Title: ZFAND1 N-terminal proteoform interactome by Virotrap in human HEK293T cells versus eDHFR control

ZFAND1 is a zinc-finger protein with AN1-type domains that recruits VCP (p97) and the 26S proteasome to stress granules. A shorter N-terminal proteoform of ZFAND1 was fused to the HIV-1 GAG protein and expressed in HEK293T cells, where the fusion and its partners are packed into virus-like particles that bud into the medium. These particles were captured through a FLAG-tagged VSV-G envelope protein and compared with particles carrying the bacterial enzyme eDHFR as a control bait.

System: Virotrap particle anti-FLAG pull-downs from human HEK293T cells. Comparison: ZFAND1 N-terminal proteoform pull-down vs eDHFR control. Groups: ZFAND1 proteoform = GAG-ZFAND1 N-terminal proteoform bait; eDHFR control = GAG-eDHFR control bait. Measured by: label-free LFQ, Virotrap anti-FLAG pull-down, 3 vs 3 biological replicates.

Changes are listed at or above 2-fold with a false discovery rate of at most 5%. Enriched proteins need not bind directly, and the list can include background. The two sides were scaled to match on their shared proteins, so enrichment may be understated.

Of 406 proteins compared, 41 were enriched.

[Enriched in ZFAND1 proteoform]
gene	factor	same direction in
VCP	8.5×	3/3
RAD23B	8.3×	3/3
PSMC3	7×	3/3
PSMA3	5.5×	3/3
PSMA7	4.8×	3/3
PSMD1	3.6×	3/3
PSMD13	3.6×	3/3
PSMD11	3.5×	3/3
PSMC1	3.4×	3/3
PSMD2	3.3×	3/3
PSMD6	3.3×	3/3
PSMC4	2.7×	3/3
MYH10	2.5×	3/3
PSMD7	2.5×	3/3
PSMC2	2.5×	3/3
PSMD12	2.4×	3/3
PSMC6	2.4×	3/3
UPF1	2.4×	3/3
PSMC5	2.3×	3/3
PSMD3	2.2×	3/3
PSMD14	2.2×	3/3

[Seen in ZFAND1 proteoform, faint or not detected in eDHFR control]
gene	replicates detected
PSMB6	3/3
PSMA6	3/3
PSMB4	3/3
PSMB3	3/3
PSMB2	3/3
PSMB1	3/3
CHMP5	3/3
DDI2	3/3
UBXN1	3/3
PSMD8	3/3
PSMD4	3/3
TRAFD1	3/3
GALK1	3/3
CD46	3/3
FAF1	3/3
RPL12	3/3
TXNL1	3/3
UCHL5	3/3
YOD1	3/3
UBE3A	3/3

The truncated form still pulls in most of the 26S proteasome, including the 19S ATPases, non-ATPase subunits and 20S core subunits, together with UCHL5. VCP and the proteasome shuttle factor RAD23B are the strongest gains; the VCP cofactor UBXN1, DDI2, UPF1 and MYH10 are also enriched.